AMIGO3 (Amphoterin-induced protein 3), Homo sapiens

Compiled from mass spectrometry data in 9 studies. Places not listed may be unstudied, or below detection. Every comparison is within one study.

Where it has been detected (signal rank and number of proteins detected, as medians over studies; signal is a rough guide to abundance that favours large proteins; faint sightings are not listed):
• embryonic stem cells; #4000 of 6900 (1 study)
• Merkel cell carcinoma xenograft tumor (Homo sapiens with Mus musculus); #7400 of 11000 (1 study)

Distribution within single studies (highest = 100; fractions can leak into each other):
• P12-ICHIKAWA cells 100, CCRF-CEM cells 87, MOLT-14 cells 70, NALM-16 cells 69, down to 697 cells 10

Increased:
• FACS-purified hCD45+ hCD33+ leukemic blasts from acute myeloid leukemia; second-passage xenograft vs primary sample: quantified only in Xenograft P2 (n=5)
• human KOLF2.1J iPSCs differentiated into neurons in culture; day 21 of neuronal differentiation vs undifferentiated iPSCs: 1.5-fold (n=5)
• human SH-SY5Y neuroblastoma cells; differentiation for 10 days vs undifferentiated, wild type: 1.9-fold (n=3)

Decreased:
• induced hepatocytes differentiated from human iPSCs in culture vs human induced pluripotent stem cells; induced hepatocytes vs iPSCs, both control: quantified only in iPSC control (n=5)
• human iPSC-derived cells carrying doxycycline-inducible NGN2, cultured feeder-free; day 7 of neuronal induction vs undifferentiated iPSCs: 2.9-fold (n=3)
• human iPSC-derived cells carrying doxycycline-inducible NGN2, cultured feeder-free; day 14 of neuronal induction vs undifferentiated iPSCs: 1.6-fold (n=3)
• human MV4-11 leukemia cells; PROTAC 5a1 plus PROTAC 43 (100 nM each, 5 h) vs DMSO: 2.4-fold (n=4)
• human MV4-11 leukemia cells; PROTAC 43 pretreatment vs DMSO pretreatment, both followed by a1dj (10 nM, 2 h): 3.2-fold (n=4)